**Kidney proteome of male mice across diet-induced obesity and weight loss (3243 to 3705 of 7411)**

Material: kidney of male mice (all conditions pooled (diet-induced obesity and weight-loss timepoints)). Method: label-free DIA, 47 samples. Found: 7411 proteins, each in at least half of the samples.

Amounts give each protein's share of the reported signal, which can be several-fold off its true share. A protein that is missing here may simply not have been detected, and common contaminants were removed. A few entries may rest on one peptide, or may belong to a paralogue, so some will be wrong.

symbol	protein name	abundance (ppm)
Sqstm1	Sequestosome-1	22
Arhgdib	Rho GDP-dissociation inhibitor 2	22
Vac14	Protein VAC14 homolog	22
Mmab	Corrinoid adenosyltransferase MMAB	22
Coq7	NADPH-dependent 3-demethoxyubiquinone 3-hydroxylase, mitochondrial	22
Pnpla6	Patatin-like phospholipase domain-containing protein 6	22
Sap130	Histone deacetylase complex subunit SAP130	22
Fyb1	FYN-binding protein 1	22
Fabp7	Fatty acid-binding protein, brain	22
Lmtk2	Serine/threonine-protein kinase LMTK2	22
Fam107b	Protein FAM107B	22
Smim12	Small integral membrane protein 12	22
Gsk3a	Glycogen synthase kinase-3 alpha	22
Tmem229a	Transmembrane protein 229A	22
Bcs1l	Mitochondrial chaperone BCS1	22
Guk1	Guanylate kinase	22
Atxn2l	Ataxin-2-like protein	22
Cars1	Cysteine--tRNA ligase, cytoplasmic	22
Adprh	ADP-ribosylhydrolase ARH1	22
Xrn2	5'-3' exoribonuclease 2	21
Bola3	BolA-like protein 3	21
Vamp7	Vesicle-associated membrane protein 7	21
Pkn2	Serine/threonine-protein kinase N2	21
Mapre2	Microtubule-associated protein RP/EB family member 2	21
Trip6	Thyroid receptor-interacting protein 6	21
Hycc2	Hyccin 2	21
Insr	Insulin receptor	21
Ldah	Lipid droplet-associated hydrolase	21
Phactr4	Phosphatase and actin regulator 4	21
Patj	InaD-like protein	21
Lztfl1	Leucine zipper transcription factor-like protein 1	21
Golga4	Golgin subfamily A member 4	21
Efhd1	EF-hand domain-containing protein D1	21
Stk39	STE20/SPS1-related proline-alanine-rich protein kinase	21
Fbxo4	F-box only protein 4	21
Vti1b	Vesicle transport through interaction with t-SNAREs homolog 1B	21
Sun1	SUN domain-containing protein 1	21
Osbpl11	Oxysterol-binding protein-related protein 11	21
Cwh43	PGAP2-interacting protein	21
Phyhipl	Phytanoyl-CoA hydroxylase-interacting protein-like	21
Raf1	RAF proto-oncogene serine/threonine-protein kinase	21
Trip12	E3 ubiquitin-protein ligase TRIP12	21
Chmp2a	Charged multivesicular body protein 2a	21
Myof	Myoferlin	21
Romo1	Reactive oxygen species modulator 1	21
Washc3	WASH complex subunit 3	21
Ubtf	Nucleolar transcription factor 1	21
Pitpnc1	Cytoplasmic phosphatidylinositol transfer protein 1	21
Pde3a	cGMP-inhibited 3',5'-cyclic phosphodiesterase 3A	21
Gnpat	Dihydroxyacetone phosphate acyltransferase	21
Mpp7	MAGUK p55 subfamily member 7	21
Nup133	Nuclear pore complex protein Nup133	21
Zbtb8os	Protein archease	21
Arvcf	Splicing regulator ARVCF	21
Ranbp2	E3 SUMO-protein ligase RanBP2	21
Fdps	Farnesyl pyrophosphate synthase	21
Iap	IgE-binding protein	21
Hdgfl3	Hepatoma-derived growth factor-related protein 3	21
Dnajc2	DnaJ homolog subfamily C member 2	21
Slc6a13	Sodium- and chloride-dependent GABA transporter 2	21
Dctn5	Dynactin subunit 5	21
Fam114a2	Protein FAM114A2	21
Slc25a36	Solute carrier family 25 member 36	21
Arhgef12	Rho guanine nucleotide exchange factor 12	21
Mark3	MAP/microtubule affinity-regulating kinase 3	21
C1qtnf3	Complement C1q tumor necrosis factor-related protein 3	21
Arfgef2	Brefeldin A-inhibited guanine nucleotide-exchange protein 2	21
Tmem186	Transmembrane protein 186	21
Agfg1	Arf-GAP domain and FG repeat-containing protein 1	21
Tamm41	Phosphatidate cytidylyltransferase, mitochondrial	21
Cmtm4	CKLF-like MARVEL transmembrane domain-containing protein 4	21
Acp2	Lysosomal acid phosphatase	21
Znf569	Zinc finger protein 569	21
Supt5h	Transcription elongation factor SPT5	21
Smarcb1	SWI/SNF-related matrix-associated actin-dependent regulator of chromatin subfamily B member 1	21
Sel1l	Protein sel-1 homolog 1	21
Ormdl2	ORM1-like protein 2	21
Ergic3	Endoplasmic reticulum-Golgi intermediate compartment protein 3	21
Bcl2l1	Bcl-2-like protein 1	21
Ncbp1	Nuclear cap-binding protein subunit 1	21
Abhd12	Lysophosphatidylserine lipase ABHD12	21
Tubgcp4	Gamma-tubulin complex component 4	21
Rsl1d1	Ribosomal L1 domain-containing protein 1	21
Rnf114	E3 ubiquitin-protein ligase RNF114	21
H2-K1	H-2 class I histocompatibility antigen, K-B alpha chain	21
Edc4	Enhancer of mRNA-decapping protein 4	21
Yipf4	Protein YIPF4	21
P01654	Ig kappa chain V-III region PC 2880/PC 1229	21
Trappc12	Trafficking protein particle complex subunit 12	21
Fcgr2	Low affinity immunoglobulin gamma Fc region receptor II	21
Farp2	FERM, ARHGEF and pleckstrin domain-containing protein 2	21
Morc1	MORC family CW-type zinc finger protein 1	21
Acsl4	Long-chain-fatty-acid--CoA ligase 4	21
Ssh3	Protein phosphatase Slingshot homolog 3	21
Fcsk	L-fucose kinase	21
Apip	Methylthioribulose-1-phosphate dehydratase	21
Ppp1r1b	Protein phosphatase 1 regulatory subunit 1B	21
Emc10	ER membrane protein complex subunit 10	21
Wdr82	WD repeat-containing protein 82	21
Q8WUR0	Protein C19orf12 homolog	21
Cdk5	Cyclin-dependent kinase 5	21
Lims2	LIM and senescent cell antigen-like-containing domain protein 2	21
Tmem192	Transmembrane protein 192	21
Cpsf6	Cleavage and polyadenylation specificity factor subunit 6	21
Tpsg1	Tryptase gamma	21
Fnbp1	Formin-binding protein 1	21
Coro2b	Coronin-2B	21
Prpf40a	Pre-mRNA-processing factor 40 homolog A	21
Acaca	Acetyl-CoA carboxylase 1	21
Atg7	Ubiquitin-like modifier-activating enzyme ATG7	21
Pten	Phosphatidylinositol 3,4,5-trisphosphate 3-phosphatase and dual-specificity protein phosphatase PTEN	21
Mrps24	Small ribosomal subunit protein uS3m	21
Aplp2	Amyloid beta precursor like protein 2	21
Dbr1	Lariat debranching enzyme	20
Rbks	Ribokinase	20
Nsd2	Histone-lysine N-methyltransferase NSD2	20
Aspscr1	Tether containing UBX domain for GLUT4	20
Crip1	Cysteine-rich protein 1	20
Ago2	Protein argonaute-2	20
Irf3	Interferon regulatory factor 3	20
Cc2d1b	Coiled-coil and C2 domain-containing protein 1B	20
Dtd2	D-aminoacyl-tRNA deacylase 2	20
Rela	Transcription factor p65	20
Pml	Protein PML	20
P10404	MLV-related proviral Env polyprotein	20
Fam210b	Protein FAM210B, mitochondrial	20
Plcb1	1-phosphatidylinositol 4,5-bisphosphate phosphodiesterase beta-1	20
Ptprf	Receptor-type tyrosine-protein phosphatase F	20
Serpind1	Heparin cofactor 2	20
Dmxl1	DmX-like protein 1	20
Trappc2	Trafficking protein particle complex subunit 2	20
Mprip	Myosin phosphatase Rho-interacting protein	20
Tle3	Transducin-like enhancer protein 3	20
Chordc1	Cysteine and histidine-rich domain-containing protein 1	20
Gosr1	Golgi SNAP receptor complex member 1	20
Ctsc	Dipeptidyl peptidase 1	20
Pdcd4	Programmed cell death protein 4	20
C8g	Complement component C8 gamma chain	20
Cers6	Ceramide synthase 6	20
Efl1	Elongation factor-like GTPase 1	20
Dusp23	Dual specificity protein phosphatase 23	20
Bag1	BAG family molecular chaperone regulator 1	20
Mtmr2	Phosphatidylinositol-3,5-bisphosphate 3-phosphatase MTMR2	20
Pycard	Apoptosis-associated speck-like protein containing a CARD	20
Lyrm2	LYR motif-containing protein 2	20
Cldn8	Claudin-8	20
Cyp20a1	Cytochrome P450 20A1	20
Guf1	Translation factor Guf1, mitochondrial	20
Pygl	Glycogen phosphorylase, liver form	20
Lmf1	Lipase maturation factor 1	20
Lypla2	Acyl-protein thioesterase 2	20
Iqsec2	IQ motif and SEC7 domain-containing protein 2	20
Arhgap17	Rho GTPase-activating protein 17	20
Acot3	Acyl-coenzyme A thioesterase 3	20
Cldn19	Claudin-19	20
Csk	Tyrosine-protein kinase CSK	20
Ralbp1	RalA-binding protein 1	20
Slc22a4	Solute carrier family 22 member 4	20
Abcb1a	ATP-dependent translocase ABCB1	20
Wasl	Actin nucleation-promoting factor WASL	20
Dram2	DNA damage-regulated autophagy modulator protein 2	20
Cd38	ADP-ribosyl cyclase/cyclic ADP-ribose hydrolase 1	20
Pdpr	Pyruvate dehydrogenase phosphatase regulatory subunit, mitochondrial	20
Zfr	Zinc finger RNA-binding protein	20
Dmrtc1	Doublesex- and mab-3-related transcription factor C1	20
Bad	Bcl2-associated agonist of cell death	20
Polr2b	DNA-directed RNA polymerase II subunit RPB2	20
Mboat7	Membrane-bound acylglycerophosphatidylinositol O-acyltransferase MBOAT7	20
Letmd1	LETM1 domain-containing protein 1	20
Rp2	Protein XRP2	20
Rangap1	Ran GTPase-activating protein 1	20
Tbc1d5	TBC1 domain family member 5	20
Sap30bp	SAP30-binding protein	20
Ciapin1	Anamorsin	20
Kcnj1	ATP-sensitive inward rectifier potassium channel 1	20
Tmem43	Transmembrane protein 43	20
Denr	Density-regulated protein	20
Eny2	Transcription and mRNA export factor ENY2	20
Egfr	Epidermal growth factor receptor	20
Trmu	Mitochondrial tRNA-specific 2-thiouridylase 1	20
Elp3	Elongator complex protein 3	20
Nhlrc3	NHL repeat-containing protein 3	20
FRRS1	Ferric-chelate reductase 1	20
Tysnd1	Peroxisomal leader peptide-processing protease	20
Hp	Haptoglobin	20
Gda	Guanine deaminase	20
Ube4a	Ubiquitin conjugation factor E4 A	20
Tpcn1	Two pore calcium channel protein 1	20
Pspc1	Paraspeckle component 1	19
Bcas2	Pre-mRNA-splicing factor SPF27	19
Dnajc30	DnaJ homolog subfamily C member 30, mitochondrial	19
Stom	Stomatin	19
Wdr13	WD repeat-containing protein 13	19
Vamp3	Vesicle-associated membrane protein 3	19
Araf	Serine/threonine-protein kinase A-Raf	19
Sf1	Splicing factor 1	19
Rnmt	mRNA cap guanine-N(7) methyltransferase	19
Plxdc2	Plexin domain-containing protein 2	19
Galnt2	Polypeptide N-acetylgalactosaminyltransferase 2	19
Tbc1d17	TBC1 domain family member 17	19
Mblac2	Acyl-coenzyme A thioesterase MBLAC2	19
Nhlrc2	NHL repeat-containing protein 2	19
Kif11	Kinesin-like protein KIF11	19
Plekhf2	Pleckstrin homology domain-containing family F member 2	19
Fmnl1	Formin-like protein 1	19
Plxnc1	Plexin-C1	19
Mgat1	Alpha-1,3-mannosyl-glycoprotein 2-beta-N-acetylglucosaminyltransferase	19
N4bp2l2	NEDD4-binding protein 2-like 2	19
Lacc1	Purine nucleoside phosphorylase LACC1	19
Agpat2	1-acyl-sn-glycerol-3-phosphate acyltransferase beta	19
Rock1	Rho-associated protein kinase 1	19
Bcl7b/Bcl7a	B-cell CLL/lymphoma 7 protein family member B	19
Ube2h	Ubiquitin-conjugating enzyme E2 H	19
Timm17a	Mitochondrial import inner membrane translocase subunit Tim17-A	19
Cdc5l	Cell division cycle 5-like protein	19
Mtres1	Mitochondrial transcription rescue factor 1	19
Enpp6	Glycerophosphocholine cholinephosphodiesterase ENPP6	19
Creb1	Cyclic AMP-responsive element-binding protein 1	19
Scamp1	Secretory carrier-associated membrane protein 1	19
L1cam	Neural cell adhesion molecule L1	19
Abhd10	Palmitoyl-protein thioesterase ABHD10, mitochondrial	19
Syne2	Nesprin-2	19
Mrpl16	Large ribosomal subunit protein uL16m	19
Ppp2r5c	Serine/threonine-protein phosphatase 2A 56 kDa regulatory subunit gamma isoform	19
Aspg	60 kDa lysophospholipase	19
Eif2b5	Translation initiation factor eIF2B subunit epsilon	19
Sat2	Thialysine N-epsilon-acetyltransferase	19
Dtnb	Dystrobrevin beta	19
Glb1l2	Beta-galactosidase-1-like protein 2	19
Cbr3	Carbonyl reductase [NADPH] 3	19
Hook1	Protein Hook homolog 1	19
Gmppa	Mannose-1-phosphate guanylyltransferase regulatory subunit alpha	19
Sf3b6	Splicing factor 3B subunit 6	19
Drap1	Dr1-associated corepressor	19
Ppp2cb	Serine/threonine-protein phosphatase 2A catalytic subunit beta isoform	19
Prpf6	Pre-mRNA-processing factor 6	19
Nup35	Nucleoporin NUP35	19
Dgat1	Diacylglycerol O-acyltransferase 1	19
Srpk2	SRSF protein kinase 2	19
Reg3g	Regenerating islet-derived protein 3-gamma	19
Impa2	Inositol monophosphatase 2	19
Slc25a30	Kidney mitochondrial carrier protein 1	19
Gtf2ird2	General transcription factor II-I repeat domain-containing protein 2	19
Itsn2	Intersectin-2	19
Hdgfl2	Hepatoma-derived growth factor-related protein 2	19
Csnk2a2	Casein kinase II subunit alpha'	19
Ptpn1	Tyrosine-protein phosphatase non-receptor type 1	19
Dpm3	Dolichol-phosphate mannosyltransferase subunit 3	19
Tnks1bp1	182 kDa tankyrase-1-binding protein	19
Mbnl1	Muscleblind-like protein 1	19
Atp2a3	Sarcoplasmic/endoplasmic reticulum calcium ATPase 3	19
St6galnac2	Alpha-N-acetylgalactosaminide alpha-2,6-sialyltransferase 2	19
Col12a1	Collagen alpha-1(XII) chain	19
Slc25a19	Mitochondrial thiamine pyrophosphate carrier	19
Ces1	Liver carboxylesterase 1	19
Commd1	COMM domain-containing protein 1	19
Adi1	Acireductone dioxygenase	19
Npnt	Nephronectin	19
Diablo	Diablo IAP-binding mitochondrial protein	19
Gipc1	PDZ domain-containing protein GIPC1	18
Dctn6	Dynactin subunit 6	18
Slco4c1	Solute carrier organic anion transporter family member 4C1	18
Wbp11	WW domain-binding protein 11	18
Cebpzos	Protein CEBPZOS	18
Tars3	Threonine--tRNA ligase 2, cytoplasmic	18
Mindy3	Ubiquitin carboxyl-terminal hydrolase MINDY-3	18
Thoc2	THO complex subunit 2	18
Cnot10	CCR4-NOT transcription complex subunit 10	18
Mark2	Serine/threonine-protein kinase MARK2	18
Gatc	Glutamyl-tRNA(Gln) amidotransferase subunit C, mitochondrial	18
Ddx42	ATP-dependent RNA helicase DDX42	18
Rrm1	Ribonucleoside-diphosphate reductase large subunit	18
Gucy1b1	Guanylate cyclase soluble subunit beta-1	18
Pus1	Pseudouridylate synthase 1 homolog	18
Nmnat1	Nicotinamide/nicotinic acid mononucleotide adenylyltransferase 1	18
Retreg3	Reticulophagy regulator 3	18
Tiprl	TIP41-like protein	18
Commd4	COMM domain-containing protein 4	18
Bcar3	Breast cancer anti-estrogen resistance protein 3 homolog	18
Dpy30	Protein dpy-30 homolog	18
Med24	Mediator of RNA polymerase II transcription subunit 24	18
Rfk	Riboflavin kinase	18
Cirbp	Cold-inducible RNA-binding protein	18
Azgp1	Zinc-alpha-2-glycoprotein	18
P01644	Ig kappa chain V-V region HP R16.7	18
Septin8	Septin-8	18
Abca17	ATP-binding cassette sub-family A member 17	18
Rpia	Ribose-5-phosphate isomerase	18
Mov10	Putative helicase MOV-10	18
Cds2	Phosphatidate cytidylyltransferase 2	18
Usp15	Ubiquitin carboxyl-terminal hydrolase 15	18
Gca	Grancalcin	18
Pars2	Probable proline--tRNA ligase, mitochondrial	18
Foxred1	FAD-dependent oxidoreductase domain-containing protein 1	18
Pex11g	Peroxisomal membrane protein 11C	18
Mtm1	Myotubularin	18
Vps26c	Vacuolar protein sorting-associated protein 26C	18
Ppp1r2	Protein phosphatase inhibitor 2	18
Dnajc6	Auxilin	18
Nes	Nestin	18
Itprid2	Protein ITPRID2	18
B4galt1	Beta-1,4-galactosyltransferase 1	18
Ybx3	Y-box-binding protein 3	18
Ppp1r14a	Protein phosphatase 1 regulatory subunit 14A	18
Slc44a1	Choline transporter-like protein 1	18
Tacstd2	Tumor-associated calcium signal transducer 2	18
Cstf2	Cleavage stimulation factor subunit 2	18
C9	Complement component C9	18
Pet100	Protein PET100 homolog, mitochondrial	18
Tefm	Transcription elongation factor, mitochondrial	18
Rock2	Rho-associated protein kinase 2	18
Reep6	Receptor expression-enhancing protein 6	18
Mff	Mitochondrial fission factor	18
Cyth2	Cytohesin-2	18
Trim26	Tripartite motif-containing protein 26	18
Enpp1	Ectonucleotide pyrophosphatase/phosphodiesterase family member 1	18
Cars2	Probable cysteine--tRNA ligase, mitochondrial	18
Usp4	Ubiquitin carboxyl-terminal hydrolase 4	18
Trappc13	Trafficking protein particle complex subunit 13	18
Bcr	Breakpoint cluster region protein	18
Vps33b	Vacuolar protein sorting-associated protein 33B	18
Exoc5	Exocyst complex component 5	18
Xpo5	Exportin-5	18
Pf4	Platelet factor 4	18
Septin4	Septin-4	18
Nisch	Nischarin	18
Tspan14	Tetraspanin-14	18
Tmx4	Thioredoxin-related transmembrane protein 4	18
Jade1	Protein Jade-1	18
Ctnnbl1	Beta-catenin-like protein 1	18
Abca3	Phospholipid-transporting ATPase ABCA3	18
Klc2	Kinesin light chain 2	18
Lpgat1	Acyl-CoA:lysophosphatidylglycerol acyltransferase 1	18
Scamp5	Secretory carrier-associated membrane protein 5	18
Slc12a6	Solute carrier family 12 member 6	18
Adam17	Disintegrin and metalloproteinase domain-containing protein 17	18
Stag1	Cohesin subunit SA-1	18
Sqle	Squalene monooxygenase	18
Prkaa1	5'-AMP-activated protein kinase catalytic subunit alpha-1	18
Elp1	Elongator complex protein 1	18
Pfdn5	Prefoldin subunit 5	18
Ttc39c	Tetratricopeptide repeat protein 39C	18
Nmrk1	Nicotinamide riboside kinase 1	18
Niban1	Protein Niban 1	18
Sema4b	Semaphorin-4B	18
Grk5	G protein-coupled receptor kinase 5	18
Nubp1	Cytosolic Fe-S cluster assembly factor NUBP1	18
Prpf38a	Pre-mRNA-splicing factor 38A	18
Rabggtb	Geranylgeranyl transferase type-2 subunit beta	18
Tmem115	Transmembrane protein 115	18
Exosc8	Exosome complex component RRP43	18
Mapk9	Mitogen-activated protein kinase 9	18
Znf326	DBIRD complex subunit ZNF326	18
Cav1	Caveolin-1	18
Atg4b	Cysteine protease ATG4B	17
Ppp6r1	Serine/threonine-protein phosphatase 6 regulatory subunit 1	17
Gatb	Glutamyl-tRNA(Gln) amidotransferase subunit B, mitochondrial	17
Lrrc1	Leucine-rich repeat-containing protein 1	17
Palm3	Paralemmin-3	17
Trabd	TraB domain-containing protein	17
Derl2	Derlin-2	17
Bcap29	B-cell receptor-associated protein 29	17
Nck1	SH2/SH3 adapter protein Nck1	17
Adpgk	ADP-dependent glucokinase	17
Ap1m2	AP-1 complex subunit mu-2	17
Ciao2a	Cytosolic iron-sulfur assembly component 2A	17
Pycr2	Pyrroline-5-carboxylate reductase 2	17
Mrpl32	Large ribosomal subunit protein bL32m	17
Snrpb2	U2 small nuclear ribonucleoprotein B''	17
Mrpl51	Large ribosomal subunit protein mL51	17
Snw1	SNW domain-containing protein 1	17
Larp4	La-related protein 4	17
Herc4	Probable E3 ubiquitin-protein ligase HERC4	17
Stx8	Syntaxin-8	17
Abcd1	ATP-binding cassette sub-family D member 1	17
Ifitm2	Interferon-induced transmembrane protein 2	17
Cnp	2',3'-cyclic-nucleotide 3'-phosphodiesterase	17
Slc16a4	Monocarboxylate transporter 5	17
Csnk1d	Casein kinase I isoform delta	17
Sphk2	Sphingosine kinase 2	17
Aktip	AKT-interacting protein	17
Tor1b	Torsin-1B	17
Parp1	Poly [ADP-ribose] polymerase 1	17
Plcd1	1-phosphatidylinositol 4,5-bisphosphate phosphodiesterase delta-1	17
Bnip1	Vesicle transport protein SEC20	17
Cyp2j6	Cytochrome P450 2J6	17
Cd74	H-2 class II histocompatibility antigen gamma chain	17
Sec22a	Vesicle-trafficking protein SEC22a	17
Cert1	Ceramide transfer protein	17
Rogdi	Protein rogdi homolog	17
Nadsyn1	Glutamine-dependent NAD(+) synthetase	17
Nup58	Nucleoporin p58/p45	17
Aoc3	Amine oxidase [copper-containing] 3	17
Lrp1	Prolow-density lipoprotein receptor-related protein 1	17
Diaph1	Protein diaphanous homolog 1	17
Epdr1	Mammalian ependymin-related protein 1	17
Trappc11	Trafficking protein particle complex subunit 11	17
Yipf3	Protein YIPF3	17
Igkv12-41	Immunoglobulin kappa chain variable 12-41	17
Csmd1	CUB and sushi domain-containing protein 1	17
Cpd	Carboxypeptidase D	17
Tulp3	Tubby-related protein 3	17
Sppl2a	Signal peptide peptidase-like 2A	17
Sympk	Symplekin	17
Sntb1	Beta-1-syntrophin	17
Stk38	Serine/threonine-protein kinase 38	17
Hectd3	E3 ubiquitin-protein ligase HECTD3	17
Frg1	Protein FRG1	17
Slc2a4	Solute carrier family 2, facilitated glucose transporter member 4	17
Ninj1	Ninjurin-1	17
Ppfibp1	Liprin-beta-1	17
Nup107	Nuclear pore complex protein Nup107	17
Relch	RAB11-binding protein RELCH	17
Dpt	Dermatopontin	17
Fmr1	Fragile X messenger ribonucleoprotein 1	17
Emc8	ER membrane protein complex subunit 8	17
Crocc	Rootletin	17
Slc34a3	Sodium-dependent phosphate transport protein 2C	17
Osbpl2	Oxysterol-binding protein-related protein 2	17
Ccdc25	Coiled-coil domain-containing protein 25	17
Q6PIU9	Uncharacterized protein FLJ45252 homolog	17
Adissp	Adipose-secreted signaling protein	17
Plgrkt	Plasminogen receptor (KT)	17
Ints9	Integrator complex subunit 9	17
Exoc6	Exocyst complex component 6	17
Asah2	Neutral ceramidase	17
Micu1	Calcium uptake protein 1, mitochondrial	17
Synj1	Synaptojanin-1	17
Dock9	Dedicator of cytokinesis protein 9	17
Dock7	Dedicator of cytokinesis protein 7	17
Stxbp1	Syntaxin-binding protein 1	17
Eif2b2	Translation initiation factor eIF2B subunit beta	17
Ubp1	Upstream-binding protein 1	17
Sdf4	45 kDa calcium-binding protein	17
Clns1a	Methylosome subunit pICln	17
Lyrm9	LYR motif-containing protein 9	17
Dnajb6	DnaJ homolog subfamily B member 6	17
Vrk3	Serine/threonine-protein kinase VRK3	17
Prss8	Prostasin	17
Eef1akmt1	EEF1A lysine methyltransferase 1	17
Sdhaf2	Succinate dehydrogenase assembly factor 2, mitochondrial	17
Atg2b	Autophagy-related protein 2 homolog B	17
Ptgis	Prostacyclin synthase	17
St8sia1	Alpha-N-acetylneuraminide alpha-2,8-sialyltransferase	17
Golph3	Golgi phosphoprotein 3	17
Vps28	Vacuolar protein sorting-associated protein 28 homolog	17
Acap2	Arf-GAP with coiled-coil, ANK repeat and PH domain-containing protein 2	17
Rad21	Double-strand-break repair protein rad21 homolog	16
Tmem38b	Trimeric intracellular cation channel type B	16
F2	Prothrombin	16
Rgs6	Regulator of G-protein signaling 6	16
Prorp	Mitochondrial ribonuclease P catalytic subunit	16
Ccdc127	Coiled-coil domain-containing protein 127	16
Thoc3	THO complex subunit 3	16
Ldb3	LIM domain-binding protein 3	16
Cacna2d1	Voltage-dependent calcium channel subunit alpha-2/delta-1	16
Txnrd3	Thioredoxin reductase 3	16
Nudt16	U8 snoRNA-decapping enzyme	16
Pdcd2	Programmed cell death protein 2	16
Ptp4a2/Ptp4a1	Protein tyrosine phosphatase type IVA 2	16
Tgoln1	Trans-Golgi network integral membrane protein 1	16
Nudt6	Nucleoside diphosphate-linked moiety X motif 6	16
Wdr48	WD repeat-containing protein 48	16